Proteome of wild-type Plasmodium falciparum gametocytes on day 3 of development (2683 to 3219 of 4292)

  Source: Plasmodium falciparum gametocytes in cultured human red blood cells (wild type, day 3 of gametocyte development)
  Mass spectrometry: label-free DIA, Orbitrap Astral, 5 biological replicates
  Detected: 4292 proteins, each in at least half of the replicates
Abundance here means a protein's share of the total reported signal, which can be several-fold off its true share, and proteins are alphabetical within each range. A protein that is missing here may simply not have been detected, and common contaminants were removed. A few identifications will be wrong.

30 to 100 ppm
  eIK2 Eukaryotic translation initiation factor 2-alpha kinase 2
  K1 Potassium channel K1
  MAL7P1.110 Inosine triphosphate pyrophosphatase
  PF14_0013 Uncharacterized J domain-containing protein PF3D7_1401100
  PF3D7_0103100 Vacuolar protein sorting-associated protein 51, putative
  PF3D7_0109100 LCCL domain-containing protein
  PF3D7_0112000 TatD-like deoxyribonuclease
  PF3D7_0113200 Uncharacterized protein
  PF3D7_0202100 Liver stage associated protein 2
  PF3D7_0204500 Aspartate aminotransferase
  PF3D7_0206900.2 Merozoite surface protein 5
  PF3D7_0207700 Serine repeat antigen 4
  PF3D7_0208700.1 RNA polymerase Rpb7-like N-terminal domain-containing protein
  PF3D7_0212800 Multidrug efflux pump, putative
  PF3D7_0217600 Uncharacterized protein
  PF3D7_0217900 HotDog ACOT-type domain-containing protein
  PF3D7_0220800 Cytoadherence linked asexual protein 2
  PF3D7_0307400 ATP-dependent Clp protease proteolytic subunit
  PF3D7_0308700 Uncharacterized protein
  PF3D7_0311700 Plasmepsin VI
  PF3D7_0316400 CS domain-containing protein
  PF3D7_0317500 Kinesin-5
  PF3D7_0319600 Elongation factor 1-delta, putative
  PF3D7_0321800 WD repeat-containing protein, putative
  PF3D7_0322100 mRNA 5'-phosphatase
  PF3D7_0322400 Regulator of initiation factor 2 (eIF2)
  PF3D7_0322600 G domain-containing protein
  PF3D7_0403800 Alpha/beta hydrolase, putative
  PF3D7_0406000 Uncharacterized protein
  PF3D7_0415800 RING zinc finger protein, putative
  PF3D7_0417500.1 Memo-like protein
  PF3D7_0420100 Serine/threonine-protein kinase RIO2
  PF3D7_0422800 Serpentine receptor, putative
  PF3D7_0500900 non-specific serine/threonine protein kinase
  PF3D7_0503000 Large ribosomal subunit protein bL28c
  PF3D7_0503600
  PF3D7_0507800 Uncharacterized protein
  PF3D7_0508600 Uncharacterized protein
  PF3D7_0509400 DNA-directed RNA polymerase subunit
  PF3D7_0509600 asparagine--tRNA ligase
  PF3D7_0512900 AKAP-like protein
  PF3D7_0515600 Uncharacterized protein
  PF3D7_0517500 UTP-monosaccharide-1-phosphate uridylyltransferase
  PF3D7_0525300 Uncharacterized protein
  PF3D7_0525400 7-helix-1 protein
  PF3D7_0527600 DNA polymerase delta subunit 3
  PF3D7_0528500 F-actin-capping protein subunit alpha
  PF3D7_0530900 Formin 1
  PF3D7_0602400 Elongation factor G
  PF3D7_0609900 Tetratricopeptide repeat protein
  PF3D7_0614900 Uncharacterized protein
  PF3D7_0619300 Uncharacterized protein
  PF3D7_0704800 Protein phosphatase PPM12, putative
  PF3D7_0704900 Peptide chain release factor 2
  PF3D7_0709900 Uncharacterized protein
  PF3D7_0716200 PDCD2 domain-containing protein, putative
  PF3D7_0716400 Transcription initiation factor IIA subunit 1, putative
  PF3D7_0716500 Amine oxidase domain-containing protein
  PF3D7_0724300 Ubiquinone biosynthesis O-methyltransferase, putative
  PF3D7_0727100 Uncharacterized protein
  PF3D7_0728600 RING zinc finger protein, putative
  PF3D7_0728800 Uncharacterized protein
  PF3D7_0729000 Signal recognition particle subunit SRP9
  PF3D7_0729600.1 COX assembly mitochondrial protein
  PF3D7_0807100 DNA helicase PSH3
  PF3D7_0811100 Mitochondrial carrier protein, putative
  PF3D7_0811900 RNA-binding protein, putative
  PF3D7_0813500 PUB domain-containing protein, putative
  PF3D7_0815000 Selenoprotein
  PF3D7_0821500 Ribosomal RNA small subunit methyltransferase NEP1, putative
  PF3D7_0826600 SNARE protein, putative
  PF3D7_0901800 Uncharacterized protein
  PF3D7_0903600.1 Uncharacterized protein
  PF3D7_0905600 Cilia- and flagella-associated protein 251
  PF3D7_0906000 Exoribonuclease II
  PF3D7_0914500 Uncharacterized protein
  PF3D7_0914800 GINS complex subunit Psf3, putative
  PF3D7_0916200 Uncharacterized protein
  PF3D7_0925300 Proline--tRNA ligase, putative
  PF3D7_0929100 Uncharacterized protein
  PF3D7_0929600 G2 protein, putative
  PF3D7_0929700 Uncharacterized protein
  PF3D7_0932600 Apicoplast ribosomal protein S6, putative
  PF3D7_1001800 Plasmodium RESA N-terminal domain-containing protein
  PF3D7_1002500 thiol oxidase
  PF3D7_1002800 DnaJ protein, putative
  PF3D7_1004900 Uncharacterized protein
  PF3D7_1006900 PPPDE peptidase, putative
  PF3D7_1013500 Phosphoinositide phospholipase C
  PF3D7_1016800 Plasmodium RESA N-terminal domain-containing protein
  PF3D7_1017800 Uncharacterized protein
  PF3D7_1023200 Orotidine 5'-phosphate decarboxylase
  PF3D7_1024300 ATP synthase-associated protein, putative
  PF3D7_1025700 Uncharacterized protein
  PF3D7_1028100 Protoporphyrinogen oxidase
  PF3D7_1030300 Uncharacterized protein
  PF3D7_1030600 N(6)-L-threonylcarbamoyladenine synthase
  PF3D7_1039000 non-specific serine/threonine protein kinase
  PF3D7_1108100 Uncharacterized protein
  PF3D7_1108800 Uncharacterized protein
  PF3D7_1111900 ubiquitinyl hydrolase 1
  PF3D7_1116300 Peptidyl-prolyl cis-trans isomerase
  PF3D7_1117600.1 Peptidyl-tRNA hydrolase ICT1
  PF3D7_1120500 tRNA nucleotidyltransferase, putative
  PF3D7_1120800 DUF4536 domain-containing protein
  PF3D7_1123300 RING zinc finger protein, putative
  PF3D7_1130500 Conserved oligomeric Golgi complex subunit 2, putative
  PF3D7_1132500 Amino acid transporter, putative
  PF3D7_1139700 NADPH:adrenodoxin oxidoreductase, mitochondrial
  PF3D7_1140700 Chromo domain-containing protein
  PF3D7_1143600 Uncharacterized protein
  PF3D7_1144100 Large ribosomal subunit protein mL49
  PF3D7_1144700 Apicoplast import protein Tic20, putative
  PF3D7_1200800 non-specific serine/threonine protein kinase
  PF3D7_1201100 RESA-like protein with PHIST and DnaJ domains
  PF3D7_1203500 Threonylcarbamoyl-AMP synthase
  PF3D7_1208000 Apicoplast ribosomal protein L29, putative
  PF3D7_1208400 Amino acid transporter, putative
  PF3D7_1211300 DNA helicase
  PF3D7_1215200 Peptidyl-prolyl cis-trans isomerase
  PF3D7_1217300 GTPase Der
  PF3D7_1217500 Uncharacterized protein
  PF3D7_1220100 Pre-mRNA-processing factor 17
  PF3D7_1221500 Heptatricopeptide repeat-containing protein, putative
  PF3D7_1225400 rRNA-processing protein, putative
  PF3D7_1226500 Heptatricopeptide repeat and RAP domain-containing protein, putative
  PF3D7_1228200 Uncharacterized protein
  PF3D7_1229700 Uncharacterized protein
  PF3D7_1230100 Thioredoxin-like associated protein 1, putative
  PF3D7_1232700 Uncharacterized protein
  PF3D7_1236800 Protein-S-isoprenylcysteine O-methyltransferase
  PF3D7_1237400 Hydrolase, putative
  PF3D7_1241100 Polyadenylation factor subunit 2, putative
  PF3D7_1243400 Uncharacterized protein
  PF3D7_1248800 Uncharacterized protein
  PF3D7_1250600 Translation initiation factor eIF2B subunit beta
  PF3D7_1252500 Uncharacterized protein
  PF3D7_1303100 Methyltransferase, putative
  PF3D7_1303600 Uncharacterized protein
  PF3D7_1307000 Exosome complex component RRP40, putative
  PF3D7_1309400 HORMA domain protein, putative
  PF3D7_1309600 rRNA methyltransferase 2, mitochondrial
  PF3D7_1313300 peptidylprolyl isomerase
  PF3D7_1317700 Uncharacterized protein
  PF3D7_1320900 RNA-binding protein, putative
  PF3D7_1323800 Vacuolar protein sorting-associated protein 52, putative
  PF3D7_1335800 Uncharacterized protein
  PF3D7_1336300 Uncharacterized protein
  PF3D7_1337100 Cyclin-dependent kinase 2 homolog
  PF3D7_1338700 Uncharacterized protein
  PF3D7_1344100 Oxidation resistance protein 1
  PF3D7_1347100 DNA topoisomerase
  PF3D7_1348400 Uncharacterized protein
  PF3D7_1355500 Serine/threonine-protein phosphatase T
  PF3D7_1358900 GTP-binding protein, putative
  PF3D7_1359600 K Homology domain-containing protein
  PF3D7_1362400 Calpain
  PF3D7_1401800 Choline kinase
  PF3D7_1405700 RING zinc finger protein, putative
  PF3D7_1406100 Tubby domain-containing protein, putative
  PF3D7_1407000 LCCL/lectin adhesive-like protein 1
  PF3D7_1412900.1 Ubiquitin-conjugating enzyme E2, putative
  PF3D7_1413400 30S ribosomal protein S9, putative
  PF3D7_1415700 serine C-palmitoyltransferase
  PF3D7_1416300 N-acyl-phosphatidylethanolamine-hydrolyzing phospholipase D, putative
  PF3D7_1417100 HRDC domain-containing protein
  PF3D7_1419500 Uncharacterized protein
  PF3D7_1422100 Large ribosomal subunit protein bL21m
  PF3D7_1429100 Apicoplast ribosomal protein L15, putative
  PF3D7_1432700 protein-L-isoaspartate(D-aspartate) O-methyltransferase
  PF3D7_1440000 Uncharacterized protein
  PF3D7_1440100 Rad21/Rec8-like protein N-terminal domain-containing protein
  PF3D7_1440200 Stromal-processing peptidase, putative
  PF3D7_1440700 AP-3 complex subunit mu, putative
  PF3D7_1443000 Serine/threonine protein kinase
  PF3D7_1443500 Poly(A)-specific ribonuclease PARN, putative
  PF3D7_1449600 Uncharacterized protein
  PF3D7_1452300 Derlin
  PF3D7_1452500 Syntaxin-6, putative
  PF3D7_1456600 Mitochondrial ribosomal protein L28, putative
  PF3D7_1458800 DNA-directed RNA polymerase III subunit RPC5, putative
  PF3D7_1462100 Uncharacterized protein
  PF3D7_1463500 Fam-a protein
  PF3D7_1468200 Telomere length and silencing protein 1, putative
  PF3D7_1470800 Chloroquine resistance marker protein
  PF3D7_1473100 GTPase-activating protein, putative
  PF3D7_1474200 Uncharacterized protein
  PF3D7_1474300 DNA repair metallo-beta-lactamase protein, putative
  PF3D7_1476700 Lysophospholipase, putative
  PF3D7_API02000 Apicoplast ribosomal protein L14
  PFA_0530c Adenylate kinase isoenzyme 6 homolog
  PMX Plasmepsin X
  PPR1 Pentatricopeptide repeat-containing protein 1, apicoplast
  PPR2 Pentatricopeptide repeat-containing protein 2
  RH5 Reticulocyte-binding protein homolog 5
  RPL37A Large ribosomal subunit protein eL43

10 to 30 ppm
  AK2 Adenylate kinase 2
  CDPK2 Calcium-dependent protein kinase 2
  CDPK5 Calcium-dependent protein kinase 5
  coxI Cytochrome b
  EIF6 Eukaryotic translation initiation factor 6
  GCbeta Guanylate cyclase beta
  GR Glutathione reductase
  IscA1 Iron-sulfur assembly protein IscA1
  Isd11 Protein Isd11
  LSM4 U6 snRNA-associated Sm-like protein LSm4
  MCA2 Metacaspase-2
  METAP1b Methionine aminopeptidase 1b
  NifU NifU-like scaffold protein
  ORC5 Origin recognition complex subunit 5
  ORF101 ORF101 protein
  PF11_0213 Uncharacterized protein PF3D7_1120600
  PF14_0570 NAD(P)H-hydrate epimerase
  PF3D7_0106400 Pre-rRNA-processing protein TSR2, putative
  PF3D7_0106500 Uncharacterized protein
  PF3D7_0107700 Dolichyl-diphosphooligosaccharide--protein glycosyltransferase subunit OST3/OST6, putative
  PF3D7_0108000 Proteasome subunit beta
  PF3D7_0108100 Uncharacterized protein
  PF3D7_0110000 Uncharacterized protein
  PF3D7_0110200 Sulfhydryl oxidase
  PF3D7_0111000 Kinesin-like protein KIN-8B
  PF3D7_0113000 Glutamic acid-rich protein GARP
  PF3D7_0202700 Octaprenyl pyrophosphate synthase
  PF3D7_0206200 Pantothenate transporter
  PF3D7_0209400 Sugar phosphate phosphatase
  PF3D7_0210500 Uncharacterized protein
  PF3D7_0215100 RING-type E3 ubiquitin transferase
  PF3D7_0217200 Uncharacterized protein
  PF3D7_0217700 E2F-associated phosphoprotein, putative
  PF3D7_0301800 Plasmodium RESA N-terminal domain-containing protein
  PF3D7_0303600 Plasmoredoxin
  PF3D7_0305100 Uncharacterized protein
  PF3D7_0307800 PDZ domain-containing protein
  PF3D7_0309900 Uncharacterized protein
  PF3D7_0310000 50S ribosomal protein L9, apicoplast, putative
  PF3D7_0311900 Heptatricopeptide repeat-containing protein, putative
  PF3D7_0312000 HTH cro/C1-type domain-containing protein
  PF3D7_0313600 Uncharacterized protein
  PF3D7_0314300 Derlin
  PF3D7_0314900 Uncharacterized protein
  PF3D7_0316000 Microneme associated antigen
  PF3D7_0316100 Mitochondrial ribosomal protein L27, putative
  PF3D7_0316200 Uncharacterized protein
  PF3D7_0321100 Uncharacterized protein
  PF3D7_0321900 Cyclic amine resistance locus protein
  PF3D7_0404600 Uncharacterized protein
  PF3D7_0406600 Uncharacterized protein
  PF3D7_0407700 Uncharacterized protein
  PF3D7_0407900 AAA family ATPase, putative
  PF3D7_0408400 Uncharacterized protein
  PF3D7_0409200 DDB1- and CUL4-associated factor 13
  PF3D7_0413800 50S ribosomal protein L10, putative
  PF3D7_0415400 Coatomer subunit zeta
  PF3D7_0417400 Uncharacterized protein
  PF3D7_0418100 Protein SOC1, putative
  PF3D7_0418400 LSM domain-containing protein
  PF3D7_0419200 Protein transport protein GOT1, putative
  PF3D7_0420200 Holo-[acyl-carrier-protein] synthase, putative
  PF3D7_0424700 Serine/threonine protein kinase, FIKK family
  PF3D7_0502700 Uncharacterized protein
  PF3D7_0509300 Uncharacterized protein
  PF3D7_0509800 1-phosphatidylinositol 4-kinase
  PF3D7_0512800 Uncharacterized protein
  PF3D7_0515300 phosphatidylinositol 3-kinase
  PF3D7_0516100 Cation-transporting ATPase
  PF3D7_0516400 Phosducin-like protein 1, putative
  PF3D7_0518000 NOSIP domain-containing protein, putative
  PF3D7_0519900 Uncharacterized protein
  PF3D7_0520500 Phosphomethylpyrimidine kinase, putative
  PF3D7_0521800 AFG1-like ATPase, putative
  PF3D7_0522300 18S rRNA (Guanine-N(7))-methyltransferase, putative
  PF3D7_0525000 Zinc finger protein, putative
  PF3D7_0529500 Cell cycle regulator protein, putative
  PF3D7_0529700 Heptatricopeptide repeat-containing protein, putative
  PF3D7_0530000 Uncharacterized protein
  PF3D7_0603500 Cation/H+ antiporter
  PF3D7_0606200 Ubiquitin-conjugating enzyme E2 PEX4, putative
  PF3D7_0608200 Uncharacterized protein
  PF3D7_0608900 Uncharacterized protein
  PF3D7_0609200 Citrate synthase-like protein, putative
  PF3D7_0609400 Mitochondrial cardiolipin synthase, putative
  PF3D7_0610000 50S ribosomal protein L19, chloroplastic
  PF3D7_0611200 AP2 domain transcription factor, putative
  PF3D7_0614000 Thiamine-phosphate synthase, putative
  PF3D7_0614200 Cytosolic Fe-S cluster assembly factor NAR1, putative
  PF3D7_0615800 Conserved oligomeric Golgi complex subunit 4, putative
  PF3D7_0616900 Uncharacterized protein
  PF3D7_0617300 RRM domain-containing protein
  PF3D7_0625000.1 Sphingomyelin synthase 1, putative
  PF3D7_0627200 Calmodulin
  PF3D7_0627900 Ribonuclease P protein subunit p29, putative
  PF3D7_0702000 Uncharacterized protein
  PF3D7_0703100 Cytosolic iron-sulfur assembly component 2, putative
  PF3D7_0705600 RNA helicase, putative
  PF3D7_0706700 DNA mismatch repair protein MSH2, putative
  PF3D7_0707800 RAP protein, putative
  PF3D7_0709400 Cg7 protein
  PF3D7_0710900 50S ribosomal protein L1, mitochondrial, putative
  PF3D7_0713600 Mitochondrial ribosomal protein S5, putative
  PF3D7_0714300 protein S-acyltransferase
  PF3D7_0714600 Uncharacterized protein
  PF3D7_0717200 Uncharacterized protein
  PF3D7_0719100 ATP synthase F0 subunit a-like protein, putative
  PF3D7_0719200 non-specific serine/threonine protein kinase
  PF3D7_0719500 LEM3/CDC50 family protein, putative
  PF3D7_0722100 Protein pelota homolog
  PF3D7_0723000 tRNA(His) guanylyltransferase
  PF3D7_0726600 Uncharacterized protein
  PF3D7_0727500 mTERF domain-containing protein, putative
  PF3D7_0728900 RNA-binding protein, putative
  PF3D7_0730100 tRNA pseudouridine synthase D, putative
  PF3D7_0730500 Uncharacterized protein
  PF3D7_0803300 Mitogen-activated protein kinase organizer 1, putative
  PF3D7_0814500 Uncharacterized protein
  PF3D7_0816100 Phosphopantothenoylcysteine decarboxylase, putative
  PF3D7_0817200 Uncharacterized protein
  PF3D7_0820400 RAP domain-containing protein
  PF3D7_0821900 Uncharacterized protein
  PF3D7_0826300 SPRY domain, putative
  PF3D7_0826900 Uncharacterized protein
  PF3D7_0827100 Translation initiation factor IF-2, putative
  PF3D7_0828100 Uncharacterized protein
  PF3D7_0828400 Mitochondrial inner membrane protein OXA1, putative
  PF3D7_0830700 Exported protein (Hyp9)
  PF3D7_0831100 Surface-associated interspersed protein 8.1 (SURFIN 8.1)
  PF3D7_0831200 DnaJ protein, putative
  PF3D7_0901700 Uncharacterized protein
  PF3D7_0902200 non-specific serine/threonine protein kinase
  PF3D7_0904200 PH domain-containing protein, putative
  PF3D7_0907100 Telomere length regulation protein conserved domain-containing protein
  PF3D7_0908600 Putative tRNA (cytidine(32)/guanosine(34)-2'-O)-methyltransferase
  PF3D7_0910600 SNARE protein
  PF3D7_0912100 Zinc finger protein, putative
  PF3D7_0913700 Uncharacterized protein
  PF3D7_0916800 Uncharacterized protein
  PF3D7_0918200.1 Large ribosomal subunit protein uL3c
  PF3D7_0919700 Pyridoxal phosphate homeostasis protein
  PF3D7_0921300 RAP domain-containing protein
  PF3D7_0921700 Uncharacterized protein
  PF3D7_0925100 Uncharacterized protein
  PF3D7_0925200 Ribosomal RNA-processing protein 8
  PF3D7_0926900 Replication termination factor, putative
  PF3D7_0927200 Zinc finger protein, putative
  PF3D7_0930900 NifU-like protein, putative
  PF3D7_0933900 Pre-mRNA polyadenylation factor Fip1 domain-containing protein
  PF3D7_0934400 AP2 domain transcription factor, putative
  PF3D7_0935500 Plasmodium RESA N-terminal domain-containing protein
  PF3D7_0936200 Plasmodium RESA N-terminal domain-containing protein
  PF3D7_1001900 Pv-fam-h protein
  PF3D7_1003300 N-terminal acetyltransferase A complex catalytic subunit ARD1, putative
  PF3D7_1008500 Protein GPR89, putative
  PF3D7_1009300 Uncharacterized protein
  PF3D7_1010000 Large ribosomal subunit protein mL43
  PF3D7_1011400 Proteasome subunit beta
  PF3D7_1011700 UV excision repair protein RAD23
  PF3D7_1012200 Rhoptry associated adhesin
  PF3D7_1013700 Thioredoxin domain-containing protein
  PF3D7_1015100 CWC16 domain-containing protein, putative
  PF3D7_1016000 Uncharacterized protein
  PF3D7_1017100 Rhoptry neck protein 12
  PF3D7_1017200 Enoyl-CoA hydratase-related protein, putative
  PF3D7_1017300.1 Golgi re-assembly stacking protein 1
  PF3D7_1019100 Uncharacterized protein
  PF3D7_1021100 Uncharacterized protein
  PF3D7_1022100 protein-histidine N-methyltransferase
  PF3D7_1023300 Uncharacterized protein
  PF3D7_1024200 RNA-binding protein, putative
  PF3D7_1024700 Uncharacterized protein
  PF3D7_1028600 Uncharacterized protein
  PF3D7_1032400 Phosphatidylinositol N-acetylglucosaminyltransferase subunit A, putative
  PF3D7_1033900 Ubiquitin-conjugating enzyme E2, putative
  PF3D7_1036800 Acetyl-CoA transporter, putative
  PF3D7_1038400 Gametocyte-specific protein
  PF3D7_1038700 Uncharacterized protein
  PF3D7_1038800 RESA-like protein with PHIST and DnaJ domains
  PF3D7_1104800 Metabolite/drug transporter, putative
  PF3D7_1108900 Tetratricopeptide repeat protein, putative
  PF3D7_1110000 Uncharacterized protein
  PF3D7_1110900 ES2 protein, putative
  PF3D7_1112700 Uncharacterized protein
  PF3D7_1114400 RAP protein, putative
  PF3D7_1115200 Histone-lysine N-methyltransferase SET7
  PF3D7_1117500 Tyrosine--tRNA ligase
  PF3D7_1118600 Histone acetyltransferase
  PF3D7_1122200 JmjC domain-containing protein, putative
  PF3D7_1122300 Uncharacterized protein
  PF3D7_1123000 SANT domain-containing protein
  PF3D7_1123800 Structural maintenance of chromosomes protein 5
  PF3D7_1127300 tRNA (guanine-N(7)-)-methyltransferase
  PF3D7_1127400 Uncharacterized protein
  PF3D7_1128400 Bifunctional farnesyl/geranylgeranyl diphosphate synthase
  PF3D7_1131800 Oxysterol-binding protein, putative
  PF3D7_1132900 Glycine cleavage system H protein
  PF3D7_1135500 RRM domain-containing protein
  PF3D7_1136000 Uncharacterized protein
  PF3D7_1136700.1 Uncharacterized protein
  PF3D7_1137100 Mitochondrial ribosomal protein S9, putative
  PF3D7_1138600 Beta-catenin-like protein 1, putative
  PF3D7_1139100 RNA-binding protein, putative
  PF3D7_1140500 Myosin K, putative
  PF3D7_1141800 EELM2 domain-containing protein, putative
  PF3D7_1145200 Serine/threonine protein kinase, putative
  PF3D7_1146300 Uncharacterized protein
  PF3D7_1147800.2 Membrane associated erythrocyte binding-like protein
  PF3D7_1201900 Uncharacterized protein
  PF3D7_1203300 TBCC domain-containing protein, putative
  PF3D7_1203600 Holocytochrome c-type synthase
  PF3D7_1205000 Uncharacterized protein PF3D7_1205000
  PF3D7_1205100 O-phosphoseryl-tRNA(Sec) selenium transferase
  PF3D7_1206300 Uncharacterized protein
  PF3D7_1207200 C3H1-type domain-containing protein
  PF3D7_1209000 Mago-binding protein, putative
  PF3D7_1209300 Telomere repeat-binding zinc finger protein
  PF3D7_1211600 Lysine-specific histone demethylase 1, putative
  PF3D7_1220600 Uncharacterized protein
  PF3D7_1221700 FbpA domain protein, putative
  PF3D7_1224800 Uncharacterized protein
  PF3D7_1225000 Uncharacterized protein
  PF3D7_1225900 Uncharacterized protein
  PF3D7_1229600 SAP domain-containing protein
  PF3D7_1229900.2 Dynein regulatory complex subunit 7 MORN domain-containing protein
  PF3D7_1230000 TBC domain-containing protein, putative
  PF3D7_1231400 Amino acid transporter, putative
  PF3D7_1231800 Asparagine-rich protein, putative
  PF3D7_1231900 WD repeat-containing protein, putative
  PF3D7_1234400 Microgamete surface protein MiGS, putative
  PF3D7_1236650 Uncharacterized protein
  PF3D7_1237000 SUMO-activating enzyme subunit
  PF3D7_1243100 Zinc finger protein, putative
  PF3D7_1243500 Vacuolar-sorting protein SNF7, putative
  PF3D7_1243900 C2 domain-containing protein
  PF3D7_1245600 Kinesin, putative
  PF3D7_1246500 Methyltransferase, putative
  PF3D7_1247700 Uncharacterized protein
  PF3D7_1250000 rRNA-processing protein FCF2, putative
  PF3D7_1251100 Uncharacterized protein
  PF3D7_1251400 Uncharacterized protein
  PF3D7_1253000 Gametocyte erythrocyte cytosolic protein
  PF3D7_1302200 Early transcribed membrane protein 13
  PF3D7_1302700 ATP-dependent RNA helicase DHR1, putative
  PF3D7_1304000 Condensin complex subunit 2
  PF3D7_1304700 Cyclin
  PF3D7_1307900 Tripartite motif protein, putative
  PF3D7_1308100 CCAAT-binding transcription factor, putative
  PF3D7_1310200 Uncharacterized protein
  PF3D7_1310300 Zinc finger protein, putative
  PF3D7_1310800 Tetratricopeptide repeat protein, putative
  PF3D7_1310900 Mitochondrial ribosomal protein S15, putative
  PF3D7_1311700 Cytochrome c, putative
  PF3D7_1312300 Mitochondrial ribosomal protein S35, putative
  PF3D7_1314100 Uncharacterized protein
  PF3D7_1314900 General transcription factor IIH subunit
  PF3D7_1317600 Uncharacterized protein
  PF3D7_1321300 Uncharacterized protein
  PF3D7_1324000 Asparagine synthase
  PF3D7_1325500 Uncharacterized protein
  PF3D7_1325800 Uncharacterized protein
  PF3D7_1326100 WD repeat-containing protein, putative
  PF3D7_1327600 Nicotinamide/nicotinic acid mononucleotide adenylyltransferase
  PF3D7_1330500 CTLH domain-containing protein, putative
  PF3D7_1331500 CCAAT-box DNA binding protein subunit B
  PF3D7_1332400 Nucleotidyltransferase, putative
  PF3D7_1333500 Uncharacterized protein
  PF3D7_1334100 Origin recognition complex subunit 1
  PF3D7_1334800 MSP7-like protein
  PF3D7_1335600 WD repeat-containing protein
  PF3D7_1338000 LMBR1 domain-containing protein, putative
  PF3D7_1339000 Uncharacterized protein
  PF3D7_1339600 Uncharacterized protein
  PF3D7_1339700 Uncharacterized protein
  PF3D7_1341500 Inner membrane complex suture component, putative
  PF3D7_1343100 Uncharacterized protein
  PF3D7_1345400 Uncharacterized protein
  PF3D7_1345500 Ubiquitin-conjugating enzyme E2
  PF3D7_1348200 Pre-mRNA-splicing factor SLU7
  PF3D7_1348800 E1-E2 ATPase, putative
  PF3D7_1358300 Rhomboid protease ROM7, putative
  PF3D7_1359100 riboflavin kinase
  PF3D7_1359200 High mobility group protein B4, putative
  PF3D7_1363100 Uncharacterized protein
  PF3D7_1363400 Polyubiquitin binding protein, putative
  PF3D7_1364600 Aldehyde reductase, putative
  PF3D7_1364900 Ferrochelatase
  PF3D7_1368300 Uncharacterized protein
  PF3D7_1402100 tRNA pseudouridine(55) synthase
  PF3D7_1404700 Cysteine-rich small secreted protein CSS, putative
  PF3D7_1405000 Uncharacterized protein
  PF3D7_1405400 DNA mismatch repair protein, putative
  PF3D7_1411300 DnaJ protein, putative
  PF3D7_1411900 P1/s1 nuclease, putative
  PF3D7_1412600 Deoxyhypusine synthase
  PF3D7_1415200 DNA-directed RNA polymerases I and III subunit RPAC2, putative
  PF3D7_1420100 Uncharacterized protein
  PF3D7_1420600 Pantothenate kinase 1, putative
  PF3D7_1421400 DNA-directed RNA polymerase III subunit RPC6
  PF3D7_1428400 WD and tetratricopeptide repeats protein 1, putative
  PF3D7_1428500 Protein kinase, putative
  PF3D7_1429700 Mitochondrial ribosomal protein L15, putative
  PF3D7_1430100 Serine/threonine-protein phosphatase 2A activator
  PF3D7_1430300 diphosphoinositol-pentakisphosphate 1-kinase
  PF3D7_1430400 Autophagy protein 5
  PF3D7_1430700 Glutamate dehydrogenase
  PF3D7_1431300 Large subunit GTPase 1, putative
  PF3D7_1431500 Mitogen-activated protein kinase
  PF3D7_1434400 Uncharacterized protein
  PF3D7_1435300 glutamate synthase (NADH)
  PF3D7_1435800 GTPase Era, putative
  PF3D7_1436100 Potassium channel domain-containing protein
  PF3D7_1439500 Oocyst rupture protein 2, putative
  PF3D7_1449700 Exosome complex exonuclease RRP6
  PF3D7_1452900 Uncharacterized protein
  PF3D7_1453200 Uncharacterized protein
  PF3D7_1453600 RAP protein, putative
  PF3D7_1455600 Ferlin, putative
  PF3D7_1455900 Polyprenol reductase, putative
  PF3D7_1456400 Uncharacterized protein
  PF3D7_1457600 Uncharacterized protein
  PF3D7_1457900 Uncharacterized protein
  PF3D7_1459200 WD repeat-containing protein, putative
  PF3D7_1460900.2 Apicoplast ribosomal protein S10, putative
  PF3D7_1467200 WD repeat-containing protein 79, putative
  PF3D7_1467400 50S ribosomal protein L22, apicoplast, putative
  PF3D7_1468400 Zinc finger protein, putative
  PF3D7_1470300 Uncharacterized protein
  PF3D7_1475200 Helicase-associated domain-containing protein
  PF3D7_API02300 Apicoplast ribosomal protein S5
  PFE0165w Cofilin/actin-depolymerizing factor homolog 1
  PMIX Plasmepsin IX
  RPL18 Large ribosomal subunit protein uL18c
  rps19 Apicoplast ribosomal protein S19
  SET1 Putative histone-lysine N-methyltransferase 1
  SETVS Variant-silencing SET domain-containing protein
  Sir2A NAD-dependent protein deacylase Sir2A
  Sir2B NAD-dependent protein deacetylase Sir2B
  SufD Iron-sulfur cluster assembly protein SufD
  SufS Cysteine desulfurase SufS
  ZIP1 Zinc transporter ZIP1